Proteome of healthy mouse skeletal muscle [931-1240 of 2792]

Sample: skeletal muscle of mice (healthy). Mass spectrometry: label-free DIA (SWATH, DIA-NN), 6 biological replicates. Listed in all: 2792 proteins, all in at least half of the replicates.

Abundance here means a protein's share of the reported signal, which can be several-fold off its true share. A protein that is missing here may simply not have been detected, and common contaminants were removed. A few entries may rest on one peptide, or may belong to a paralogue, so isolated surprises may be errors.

| gene name | name | amount (ppm) |
| --- | --- | --- |
| Vps28 | Vacuolar protein sorting-associated protein 28 homolog | 71 |
| Acacb | Acetyl-CoA carboxylase 2 | 71 |
| Akr7a2 | Aflatoxin B1 aldehyde reductase member 2 | 71 |
| St13 | Hsc70-interacting protein | 71 |
| Ppp3cb | Serine/threonine-protein phosphatase 2B catalytic subunit beta isoform | 71 |
| Pdpr | Pyruvate dehydrogenase phosphatase regulatory subunit, mitochondrial | 71 |
| Stim1 | Stromal interaction molecule 1 | 71 |
| Atp5pf | ATP synthase peripheral stalk subunit F6, mitochondrial | 71 |
| Magt1 | Dolichyl-diphosphooligosaccharide--protein glycosyltransferase subunit MAGT1 | 71 |
| Col6a1 | Collagen alpha-1(VI) chain | 71 |
| Rpl9 | Large ribosomal subunit protein uL6 | 71 |
| Cfh | Complement factor H | 70 |
| Psmd2 | 26S proteasome non-ATPase regulatory subunit 2 | 70 |
| Gnb2 | Guanine nucleotide-binding protein G(I)/G(S)/G(T) subunit beta-2 | 70 |
| Epb41 | Protein 4.1 | 70 |
| Psmd3 | 26S proteasome non-ATPase regulatory subunit 3 | 70 |
| Dynll2 | Dynein light chain 2, cytoplasmic | 70 |
| Dffa | DNA fragmentation factor subunit alpha | 70 |
| Anxa7 | Annexin A7 | 70 |
| Tfg | TFG protein | 69 |
| Map2k1 | Dual specificity mitogen-activated protein kinase kinase 1 | 69 |
| Cat | Catalase | 69 |
| Lamb2 | Laminin subunit beta-2 | 69 |
| Fgb | Fibrinogen beta chain | 69 |
| Coq5 | 2-methoxy-6-polyprenyl-1,4-benzoquinol methylase, mitochondrial | 69 |
| Postn | Periostin | 69 |
| Pgls | 6-phosphogluconolactonase | 69 |
| Bzw2 | eIF5-mimic protein 1 | 69 |
| Cct4 | T-complex protein 1 subunit delta | 68 |
| Eml2 | Echinoderm microtubule-associated protein-like 2 | 68 |
| Qars1 | Glutamine--tRNA ligase | 68 |
| Glod4 | Glyoxalase domain-containing protein 4 | 68 |
| Usp5 | Ubiquitin carboxyl-terminal hydrolase 5 | 68 |
| Hspb8 | Heat shock protein beta-8 | 68 |
| Ube2r2 | Ubiquitin-conjugating enzyme E2 R2 | 68 |
| Coq10a | Coenzyme Q10A | 67 |
| Myo1c | Unconventional myosin-Ic | 67 |
| Ndufa1 | NADH dehydrogenase [ubiquinone] 1 alpha subcomplex subunit 1 | 67 |
| Mcts1 | Malignant T-cell-amplified sequence 1 | 67 |
| Wars1 | Tryptophan--tRNA ligase, cytoplasmic | 67 |
| Tmed5 | Transmembrane emp24 domain-containing protein 5 | 67 |
| Pdp1 | [Pyruvate dehydrogenase [acetyl-transferring]]-phosphatase 1, mitochondrial | 67 |
| Cops6 | COP9 signalosome complex subunit 6 | 67 |
| Sfpq | Splicing factor, proline- and glutamine-rich | 67 |
| Capn2 | Calpain-2 catalytic subunit | 66 |
| Mapk14 | Mitogen-activated protein kinase 14 | 66 |
| Akr1e2 | 1,5-anhydro-D-fructose reductase | 66 |
| Czib | CXXC motif containing zinc binding protein | 66 |
| Nenf | Neudesin | 66 |
| Ctsb | Cathepsin B | 65 |
| Mapk1 | Mitogen-activated protein kinase 1 | 65 |
| Oplah | 5-oxoprolinase | 65 |
| Hsp90aa1 | Heat shock protein HSP 90-alpha | 65 |
| Mtdh | Protein LYRIC | 65 |
| Psmd14 | 26S proteasome non-ATPase regulatory subunit 14 | 65 |
| Hnrnpu | Heterogeneous nuclear ribonucleoprotein U | 65 |
| Eif2s1 | Eukaryotic translation initiation factor 2 subunit 1 | 65 |
| Kars1 | Lysine--tRNA ligase | 65 |
| Cst3 | Cystatin-C | 65 |
| Prkcsh | Glucosidase 2 subunit beta | 65 |
| Hnrnpd | Heterogeneous nuclear ribonucleoprotein D0 | 65 |
| Dnajb5 | DnaJ homolog subfamily B member 5 | 65 |
| Setd7 | Histone-lysine N-methyltransferase SETD7 | 65 |
| Eif3a | Eukaryotic translation initiation factor 3 subunit A | 65 |
| Ak2 | Adenylate kinase 2, mitochondrial | 64 |
| Rps15 | Small ribosomal subunit protein uS19 | 64 |
| Dync1i2 | Cytoplasmic dynein 1 intermediate chain 2 | 64 |
| Tkt | Transketolase | 64 |
| Txndc17 | Thioredoxin domain-containing protein 17 | 64 |
| Pdcd6ip | Programmed cell death 6-interacting protein | 64 |
| Hsph1 | Heat shock protein 105 kDa | 64 |
| Maoa | Amine oxidase [flavin-containing] A | 64 |
| Fsd2 | Fibronectin type III and SPRY domain-containing protein 2 | 64 |
| Itgb1 | Integrin beta-1 | 64 |
| Eif2s3x | Eukaryotic translation initiation factor 2 subunit 3, X-linked | 64 |
| Fga | Fibrinogen alpha chain | 64 |
| Hnrnpab | Heterogeneous nuclear ribonucleoprotein A/B | 64 |
| Sec23ip | SEC23-interacting protein | 64 |
| F13a1 | Coagulation factor XIII A chain | 64 |
| Steap3 | Metalloreductase STEAP3 | 64 |
| Aars1 | Alanine--tRNA ligase, cytoplasmic | 64 |
| Atxn2l | Ataxin-2-like protein | 63 |
| Txnl1 | Thioredoxin-like protein 1 | 63 |
| Mapre1 | Microtubule-associated protein RP/EB family member 1 | 63 |
| Sfxn3 | Sideroflexin-3 | 63 |
| Rpl38 | Large ribosomal subunit protein eL38 | 63 |
| Pabpc1 | Polyadenylate-binding protein 1 | 63 |
| Xpo7 | Exportin-7 | 63 |
| Apmap | Adipocyte plasma membrane-associated protein | 63 |
| Usp9x | Ubiquitin carboxyl-terminal hydrolase 9X | 63 |
| Mgst1 | Microsomal glutathione S-transferase 1 | 63 |
| Mrpl15 | Large ribosomal subunit protein uL15m | 62 |
| Gsto1 | Glutathione S-transferase omega-1 | 62 |
| Lnpk | Endoplasmic reticulum junction formation protein lunapark | 62 |
| Lrg1 | Leucine-rich HEV glycoprotein | 62 |
| C1qbp | Complement component 1 Q subcomponent-binding protein, mitochondrial | 62 |
| Chchd2 | Coiled-coil-helix-coiled-coil-helix domain-containing protein 2 | 62 |
| Ak3 | GTP:AMP phosphotransferase AK3, mitochondrial | 62 |
| Plg | Plasminogen | 62 |
| Syncrip | Heterogeneous nuclear ribonucleoprotein Q | 62 |
| Rab3a | Ras-related protein Rab-3A | 62 |
| Ncl | Nucleolin | 62 |
| Synpo | Synaptopodin | 62 |
| Blvra | Biliverdin reductase A | 62 |
| Pfdn2 | Prefoldin subunit 2 | 61 |
| Auh | Methylglutaconyl-CoA hydratase, mitochondrial | 61 |
| Jagn1 | Protein jagunal homolog 1 | 61 |
| Abcb9 | ABC-type oligopeptide transporter ABCB9 | 61 |
| H6pd | GDH/6PGL endoplasmic bifunctional protein | 61 |
| Map2k4 | Dual specificity mitogen-activated protein kinase kinase 4 | 60 |
| Aprt | Adenine phosphoribosyltransferase | 60 |
| Lmcd1 | LIM and cysteine-rich domains protein 1 | 60 |
| Lamp2 | Lysosome-associated membrane glycoprotein 2 | 60 |
| Atp2b1 | Plasma membrane calcium-transporting ATPase 1 | 60 |
| Atp1b1 | Sodium/potassium-transporting ATPase subunit beta-1 | 60 |
| Tfam | Transcription factor A, mitochondrial | 60 |
| Otub1 | Ubiquitin thioesterase OTUB1 | 59 |
| Myom3 | Myomesin-3 | 59 |
| Nomo1 | BOS complex subunit NOMO1 | 59 |
| Cobl | Protein cordon-bleu | 59 |
| Fis1 | Mitochondrial fission 1 protein | 59 |
| Rsu1 | Ras suppressor protein 1 | 59 |
| Ppp2ca | Serine/threonine-protein phosphatase 2A catalytic subunit alpha isoform | 59 |
| Ufc1 | Ubiquitin-fold modifier-conjugating enzyme 1 | 59 |
| Anxa4 | Annexin A4 | 59 |
| Tmed10 | Transmembrane emp24 domain-containing protein 10 | 59 |
| Prxl2a | Peroxiredoxin-like 2A | 59 |
| Mtarc2 | Mitochondrial amidoxime reducing component 2 | 58 |
| Napa | Alpha-soluble NSF attachment protein | 58 |
| Srpra | Signal recognition particle receptor subunit alpha | 58 |
| Ehd4 | EH domain-containing protein 4 | 58 |
| Ppp1r7 | Protein phosphatase 1 regulatory subunit 7 | 58 |
| Mccc1 | Methylcrotonoyl-CoA carboxylase subunit alpha, mitochondrial | 58 |
| Rpl3 | Large ribosomal subunit protein uL3 | 58 |
| Gsk3b | Glycogen synthase kinase-3 beta | 58 |
| Fam162a | Protein FAM162A | 58 |
| Cul4b | Cullin-4B | 58 |
| Cab39 | Calcium-binding protein 39 | 58 |
| Arpc4 | Actin-related protein 2/3 complex subunit 4 | 58 |
| Sumo1 | Small ubiquitin-related modifier 1 | 57 |
| Ehd1 | EH domain-containing protein 1 | 57 |
| Dnajc11 | DnaJ homolog subfamily C member 11 | 57 |
| Serpinh1 | Serpin H1 | 57 |
| Dad1 | Dolichyl-diphosphooligosaccharide--protein glycosyltransferase subunit DAD1 | 57 |
| Afg3l2 | Mitochondrial inner membrane m-AAA protease component AFG3L2 | 57 |
| Serpinf1 | Pigment epithelium-derived factor | 57 |
| Tmem38b | Trimeric intracellular cation channel type B | 57 |
| Ankrd2 | Ankyrin repeat domain-containing protein 2 | 57 |
| Inmt | Indolethylamine N-methyltransferase | 57 |
| Cul3 | Cullin-3 | 57 |
| Fam98b | Protein FAM98B | 57 |
| Arhgef1 | Rho guanine nucleotide exchange factor 1 | 57 |
| Hspg2 | Basement membrane-specific heparan sulfate proteoglycan core protein | 57 |
| Nexn | Nexilin | 57 |
| Prkag1 | 5'-AMP-activated protein kinase subunit gamma-1 | 57 |
| Ddx3x | ATP-dependent RNA helicase DDX3X | 56 |
| Scp2 | Sterol carrier protein 2 | 56 |
| Letm1 | Mitochondrial proton/calcium exchanger protein | 56 |
| Pdia6 | Protein disulfide-isomerase A6 | 56 |
| Neu2 | Sialidase-2 | 56 |
| Dpp3 | Dipeptidyl peptidase 3 | 56 |
| Tmem230 | Transmembrane protein 230 | 56 |
| Ddx19a | ATP-dependent RNA helicase DDX19A | 56 |
| Tbc1d17 | TBC1 domain family member 17 | 56 |
| Dstn | Destrin | 56 |
| Dnph1 | 5-hydroxymethyl-dUMP N-hydrolase | 56 |
| Comt | Catechol O-methyltransferase | 56 |
| Timm29 | Mitochondrial import inner membrane translocase subunit Tim29 | 56 |
| Psmd1 | 26S proteasome non-ATPase regulatory subunit 1 | 56 |
| Acss1 | Acetyl-coenzyme A synthetase 2-like, mitochondrial | 56 |
| Rab8a | Ras-related protein Rab-8A | 55 |
| Rplp1 | Large ribosomal subunit protein P1 | 55 |
| Srsf2 | Serine/arginine-rich splicing factor 2 | 55 |
| Pcyox1 | Prenylcysteine oxidase 1 | 55 |
| Adk | Adenosine kinase | 55 |
| Eif1ax | Eukaryotic translation initiation factor 1A, X-chromosomal | 55 |
| Anxa3 | Annexin A3 | 55 |
| Mapre3 | Microtubule-associated protein RP/EB family member 3 | 55 |
| Gpx1 | Glutathione peroxidase 1 | 55 |
| Slc27a1 | Long-chain fatty acid transport protein 1 | 55 |
| Gapvd1 | GTPase-activating protein and VPS9 domain-containing protein 1 | 55 |
| Gpt2 | Alanine aminotransferase 2 | 55 |
| Aimp2 | Aminoacyl tRNA synthase complex-interacting multifunctional protein 2 | 54 |
| Tmx4 | Thioredoxin-related transmembrane protein 4 | 54 |
| Gpcpd1 | Glycerophosphocholine phosphodiesterase GPCPD1 | 54 |
| Gsta4 | Glutathione S-transferase A4 | 54 |
| Api5 | Apoptosis inhibitor 5 | 54 |
| Cyb5a | Cytochrome b5 | 54 |
| Tagln | Transgelin | 53 |
| Chpt1 | Cholinephosphotransferase 1 | 53 |
| Nit2 | Omega-amidase NIT2 | 53 |
| Ddx39a | ATP-dependent RNA helicase DDX39A | 53 |
| Apool | MICOS complex subunit Mic27 | 53 |
| Actr2 | Actin-related protein 2 | 53 |
| Ddx1 | ATP-dependent RNA helicase DDX1 | 53 |
| Tomm34 | Mitochondrial import receptor subunit TOM34 | 53 |
| Rab21 | Ras-related protein Rab-21 | 53 |
| Ptgr2 | Prostaglandin reductase 2 | 53 |
| Art1 | GPI-linked NAD(P)(+)--arginine ADP-ribosyltransferase 1 | 53 |
| Coq6 | Ubiquinone biosynthesis monooxygenase COQ6, mitochondrial | 53 |
| Sbk2 | Serine/threonine-protein kinase SBK2 | 52 |
| Lpcat3 | Lysophospholipid acyltransferase 5 | 52 |
| Scn1b | Sodium channel regulatory subunit beta-1 | 52 |
| Mtm1 | Myotubularin | 52 |
| Bcam | Basal cell adhesion molecule | 52 |
| Tppp3 | Tubulin polymerization-promoting protein family member 3 | 52 |
| Serpinb1a | Leukocyte elastase inhibitor A | 52 |
| Plaa | Phospholipase A-2-activating protein | 52 |
| Pmm2 | Phosphomannomutase 2 | 52 |
| Erp44 | Endoplasmic reticulum resident protein 44 | 52 |
| Rtcb | RNA-splicing ligase RtcB homolog | 52 |
| Amd2/Amd1 | S-adenosylmethionine decarboxylase proenzyme 2 | 52 |
| Eif4e | Eukaryotic translation initiation factor 4E | 52 |
| Psme1 | Proteasome activator complex subunit 1 | 52 |
| Kif5b | Kinesin-1 heavy chain | 52 |
| Skp1 | S-phase kinase-associated protein 1 | 52 |
| Gnai2 | Guanine nucleotide-binding protein G(i) subunit alpha-2 | 52 |
| Vars1 | Valine--tRNA ligase | 51 |
| Kras | GTPase KRas | 51 |
| Usp24 | Ubiquitin carboxyl-terminal hydrolase 24 | 51 |
| Q8WUR0 | Protein C19orf12 homolog | 51 |
| Myof | Myoferlin | 51 |
| Emc1 | ER membrane protein complex subunit 1 | 51 |
| Psmd7 | 26S proteasome non-ATPase regulatory subunit 7 | 51 |
| Gnpda1 | Glucosamine-6-phosphate deaminase 1 | 51 |
| Afdn | Afadin | 51 |
| Abhd16a | Phosphatidylserine lipase ABHD16A | 51 |
| Ybx1 | Y-box-binding protein 1 | 51 |
| Cdv3 | Protein CDV3 | 50 |
| Tagln2 | Transgelin-2 | 50 |
| Coq7 | NADPH-dependent 3-demethoxyubiquinone 3-hydroxylase, mitochondrial | 50 |
| Cyrib | CYFIP-related Rac1 interactor B | 50 |
| Ncln | BOS complex subunit NCLN | 50 |
| Dctn1 | Dynactin subunit 1 | 50 |
| Metap1 | Methionine aminopeptidase 1 | 50 |
| Ap2b1 | AP-2 complex subunit beta | 50 |
| Abcc9 | ATP-binding cassette sub-family C member 9 | 49 |
| Emc2 | ER membrane protein complex subunit 2 | 49 |
| Iars1 | Isoleucine--tRNA ligase, cytoplasmic | 49 |
| Tom1 | Target of Myb1 membrane trafficking protein | 49 |
| Ethe1 | Persulfide dioxygenase ETHE1, mitochondrial | 49 |
| Col1a2 | Collagen alpha-2(I) chain | 49 |
| Rab1b | Ras-related protein Rab-1B | 49 |
| Cacng6 | Voltage-dependent calcium channel gamma-6 subunit | 49 |
| Snrpd2 | Small nuclear ribonucleoprotein Sm D2 | 49 |
| Serpinb9 | Leukocyte elastase inhibitor | 49 |
| Arpp19 | cAMP-regulated phosphoprotein 19 | 49 |
| Hdhd2 | Haloacid dehalogenase-like hydrolase domain-containing protein 2 | 49 |
| Rer1 | Protein RER1 | 49 |
| Dnaja4 | DnaJ homolog subfamily A member 4 | 49 |
| Mospd1 | Motile sperm domain-containing protein 1 | 48 |
| Kpnb1 | Importin subunit beta-1 | 48 |
| Apoa4 | Apolipoprotein A-IV | 48 |
| Dusp29 | Dual specificity phosphatase 29 | 48 |
| Kcnj11 | ATP-sensitive inward rectifier potassium channel 11 | 48 |
| Dync1li1 | Cytoplasmic dynein 1 light intermediate chain 1 | 48 |
| Tomm70 | Mitochondrial import receptor subunit TOM70 | 48 |
| Aldh7a1 | Alpha-aminoadipic semialdehyde dehydrogenase | 48 |
| Eif4b | Eukaryotic translation initiation factor 4B | 48 |
| Tmem182 | Transmembrane protein 182 | 48 |
| Nudt3 | Diphosphoinositol polyphosphate phosphohydrolase 1 | 48 |
| Rpl28 | Large ribosomal subunit protein eL28 | 48 |
| Eif4g2 | Eukaryotic translation initiation factor 4 gamma 2 | 48 |
| Acsl4 | Long-chain-fatty-acid--CoA ligase 4 | 47 |
| Mapt | Microtubule-associated protein tau | 47 |
| Isoc1 | Isochorismatase domain-containing protein 1 | 47 |
| Eif3c | Eukaryotic translation initiation factor 3 subunit C | 47 |
| Ap2s1 | AP-2 complex subunit sigma | 47 |
| Hars1 | Histidine--tRNA ligase, cytoplasmic | 47 |
| Apoh | Beta-2-glycoprotein 1 | 47 |
| Ubfd1 | Ubiquitin domain-containing protein UBFD1 | 47 |
| Mecr | Enoyl-[acyl-carrier-protein] reductase, mitochondrial | 47 |
| Bcap31 | B-cell receptor-associated protein 31 | 47 |
| Gbe1 | 1,4-alpha-glucan-branching enzyme | 47 |
| Mmut | Methylmalonyl-CoA mutase, mitochondrial | 47 |
| Tpp1 | Tripeptidyl-peptidase 1 | 47 |
| Get3 | ATPase GET3 | 47 |
| Micos13 | MICOS complex subunit MIC13 | 47 |
| Snx3 | Sorting nexin-3 | 47 |
| Tmem11 | Transmembrane protein 11, mitochondrial | 47 |
| Cyb5b | Cytochrome b5 type B | 47 |
| Adprh | ADP-ribosylhydrolase ARH1 | 47 |
| Vat1 | Synaptic vesicle membrane protein VAT-1 homolog | 47 |
| Ifitm3 | Interferon-induced transmembrane protein 3 | 46 |
| Tsnax | Translin-associated protein X | 46 |
| Cops8 | COP9 signalosome complex subunit 8 | 46 |
| Pgam1 | Phosphoglycerate mutase 1 | 46 |
| Ap2a2 | AP-2 complex subunit alpha-2 | 46 |
| Ndufaf2 | NADH dehydrogenase [ubiquinone] 1 alpha subcomplex assembly factor 2 | 46 |
| Mob2 | MOB kinase activator 2 | 46 |
| Hmgcl | Hydroxymethylglutaryl-CoA lyase, mitochondrial | 46 |
| Rab14 | Ras-related protein Rab-14 | 46 |
| Bckdha | 2-oxoisovalerate dehydrogenase subunit alpha, mitochondrial | 46 |
| Syne1 | Nesprin-1 | 46 |
| Ssr3 | Translocon-associated protein subunit gamma | 46 |
| Scrn2 | Secernin-2 | 46 |
| Hars2 | Histidine--tRNA ligase, mitochondrial | 46 |
| Gamt | Guanidinoacetate N-methyltransferase | 46 |
| Ddx5 | Probable ATP-dependent RNA helicase DDX5 | 46 |
| Ppid | Peptidyl-prolyl cis-trans isomerase D | 46 |
| Psmd8 | 26S proteasome non-ATPase regulatory subunit 8 | 46 |
| Dcun1d2 | DCN1-like protein 2 | 46 |
| Tmpo | Lamina-associated polypeptide 2, isoforms alpha/zeta | 46 |
| Lhpp | Phospholysine phosphohistidine inorganic pyrophosphate phosphatase | 45 |
| Klk1b26 | Kallikrein 1-related peptidase b26 | 45 |
| Rab12 | Ras-related protein Rab-12 | 45 |
| Nlrx1 | NLR family member X1 | 45 |
| Mars1 | Methionine--tRNA ligase, cytoplasmic | 45 |
| Wnk1 | Serine/threonine-protein kinase WNK1 | 45 |
| Ighg1 | Ig gamma-1 chain C region, membrane-bound form | 45 |